# Retinoic acid induced 14 (RAI14) in Equus caballus

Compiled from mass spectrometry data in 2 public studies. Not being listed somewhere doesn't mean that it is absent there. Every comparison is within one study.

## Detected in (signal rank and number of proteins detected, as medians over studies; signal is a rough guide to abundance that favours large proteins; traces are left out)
- myofibroblasts  no. 360 of 3200 (1 study)
- common digital extensor tendon  no. 1500 of 3800 (1 study)
- superficial digital flexor tendon  no. 1800 of 4600 (1 study)
- deep digital flexor tendon  no. 1600 of 3900 (1 study)